## AHSG – Uncharacterized protein, Gallus gallus [E1BZE1]

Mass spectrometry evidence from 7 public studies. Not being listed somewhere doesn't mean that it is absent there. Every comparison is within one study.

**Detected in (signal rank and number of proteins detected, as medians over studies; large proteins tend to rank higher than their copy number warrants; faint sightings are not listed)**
- blood plasma	#20 of 410 (2 studies, 14 to 27)
- egg yolk	#58 of 110 (1 study)
- liver	#480 of 5300 (1 study)
- skeletal muscle	#730 of 1000 (1 study)
- bursa of Fabricius (Gallus gallus with Reticuloendotheliosis virus)	#2200 of 5600 (1 study)

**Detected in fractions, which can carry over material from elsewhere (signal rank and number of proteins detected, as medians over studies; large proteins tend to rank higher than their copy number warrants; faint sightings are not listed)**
- egg yolk, extracellular vesicles	#38 of 490 (1 study)

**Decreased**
- blood plasma of broiler chickens | severe necrotic enteritis vs control | 2.4× (n=9)